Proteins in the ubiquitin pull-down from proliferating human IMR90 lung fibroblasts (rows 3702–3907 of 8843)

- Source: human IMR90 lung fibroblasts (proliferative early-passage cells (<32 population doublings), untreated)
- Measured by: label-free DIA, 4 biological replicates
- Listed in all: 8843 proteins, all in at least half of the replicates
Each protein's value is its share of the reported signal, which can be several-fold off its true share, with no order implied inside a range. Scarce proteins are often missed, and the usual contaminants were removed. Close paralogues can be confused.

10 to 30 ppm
gene	accession
ACAA1	P09110
ACAD10	Q6JQN1
ACADSB	P45954
ACD	Q96AP0
AGO2	Q9UKV8
AKT2	P31751
ALDH4A1	P30038
ALG3	Q92685
AMOTL2	Q9Y2J4
ANKRD52	Q8NB46
AP5B1	Q2VPB7
ARAP3	Q8WWN8
ARHGEF17	Q96PE2
ATAD3B	Q5T9A4
ATG12	O94817
ATRX	P46100
AUP1	Q9Y679
BDH2	Q9BUT1
BGN	P21810
BICC1	Q9H694
BIRC6	A0A8V8TQB4
CALCOCO2	Q13137
CAMK1	Q14012
CCDC9B	Q6ZUT6
CD82	P27701
CDK14	O94921
CDKN1A	P38936
CDKN2AIP	Q9NXV6
CDS2	O95674
CENPF	P49454
CHMP7	Q8WUX9
CHST14	Q8NCH0
CLN6	Q9NWW5
CMAS	Q8NFW8
COA3	Q9Y2R0
COG7	P83436
COX6A1	P12074
CPT1A	P50416
CSTF3	Q12996
CTNNAL1	Q9UBT7
DCAF7	P61962
DNAJA3	Q96EY1
DOCK1	A0A096LNH6
DPH6	Q7L8W6
DUSP14	O95147
ELMOD2	Q8IZ81
ELP3	Q9H9T3
ENY2	Q9NPA8
EOGT	Q5NDL2
EVA1A	Q9H8M9
EXOC2	Q96KP1
EXOSC7	Q15024
FAN1	Q9Y2M0
FBN1	P35555
FCHSD1	Q86WN1
FIP1L1	Q6UN15
FNBP1	Q96RU3
FNDC3A	Q9Y2H6
FRG1	Q14331
FUCA2	Q9BTY2
GAK	O14976
GLYR1	Q49A26
GNAI1	P63096
GNB4	Q9HAV0
GNPAT	O15228
GOLGA5	Q8TBA6
GOLGA7	Q7Z5G4
GTF2A1	P52655
GTF3C4	Q9UKN8
HABP4	Q5JVS0
HAS2	Q92819
HDGFL3	Q9Y3E1
HDHD5	Q9BXW7
HMGN1	P05114
HNRNPLL	Q8WVV9
HSPA4L	O95757
IDH3G	P51553
IFIT5	Q13325
IGFBP5	P24593
IMP4	Q96G21
INPP5F	Q9Y2H2
IPO13	O94829
IRF2BP2	Q7Z5L9
ISOC2	Q96AB3
JMJD6	K7EJU9
JTB	O76095
JUNB	P17275
KIF11	P52732
KIF1B	O60333
KIFAP3	Q92845
KTI12	Q96EK9
LEMD3	Q9Y2U8
LIN7C	Q9NUP9
LITAF	Q99732
LSM14A	Q8ND56
MALT1	Q9UDY8
MAP4K2	Q12851
MAPKAP1	Q9BPZ7
MBOAT2	Q6ZWT7
MED23	Q9ULK4
MED4	Q9NPJ6
MIEF1	Q9NQG6
MKLN1	Q9UL63
MLLT11	Q13015
MMGT1	Q8N4V1
MORF4L2	Q15014
MRPS21	P82921
MRPS24	Q96EL2
NACC2	Q96BF6
NCAPG2	Q86XI2
NCOA5	Q9HCD5
NDC80	O14777
NDUFB1	O75438
NDUFB7	P17568
NDUFB8	O95169
NEK1	Q96PY6
NELFA	Q9H3P2
NFIX	Q14938
NFKB2	Q00653
NFYC	Q13952
NOL10	Q9BSC4
NQO1	P15559
NT5DC3	Q86UY8
NUDT9	Q9BW91
NUFIP2	Q7Z417
OGFR	Q9NZT2
OVCA2	Q8WZ82
PBXIP1	Q96AQ6
PDHX	O00330
PISD	Q9UG56
POLR1E	Q9GZS1
POLR2G	P62487
POLR2J	P52435
PPAT	Q06203
PPCS	Q9HAB8
PPP3CB	P16298
PUS7	Q96PZ0
QRICH1	Q2TAL8
QSOX2	Q6ZRP7
QTRT1	Q9BXR0
RAD21	O60216
RAI1	Q7Z5J4
RASSF3	Q86WH2
RBM15B	Q8NDT2
RBX1	P62877
REEP2	Q9BRK0
RETREG3	Q86VR2
RIN1	Q13671
RIOK1	Q9BRS2
RIPK1	Q13546
RLIG1	Q8N999
RNF2	Q99496
RNF40	O75150
RPP38	P78345
RRP1	P56182
SCLY	Q96I15
SDAD1	Q9NVU7
SDC4	P31431
SDF2L1	Q9HCN8
SERF2	P84101
SETD7	Q8WTS6
SGSH	P51688
SGSM2	O43147
SH3RF1	Q7Z6J0
SLC12A2	P55011
SLC12A7	Q9Y666
SLC27A4	Q6P1M0
SLC29A1	Q99808
SLC44A1	Q8WWI5
SLC4A7	Q9Y6M7
SLC52A2	Q9HAB3
SMC6	Q96SB8
SPATA20	Q8TB22
SPECC1	Q5M775
SPIN1	Q9Y657
STK3	Q13188
SUFU	Q9UMX1
SYTL2	A0A8J9FM55
TBCEL	Q5QJ74
TEX10	Q9NXF1
TFCP2	Q12800
TFDP1	Q14186
THADA	Q6YHU6
TKFC	Q3LXA3
TLE3	Q04726
TMED3	Q9Y3Q3
TMEM200A	Q86VY9
TMEM245	Q9H330
TOX4	O94842
TP53RK	Q96S44
TPRKB	Q9Y3C4
TRNT1	Q96Q11
UBASH3B	Q8TF42
UBE4A	Q14139
UBQLN4	Q9NRR5
WDR25	Q64LD2
XPO6	Q96QU8
XRCC1	P18887
YARS2	Q9Y2Z4
ZC3H4	Q9UPT8
ZC3H7A	Q8IWR0
ZMYM4	Q5VZL5
ZNF318	Q5VUA4
ZNF598	Q86UK7
ZNF761	Q86XN6
ZNF787	Q6DD87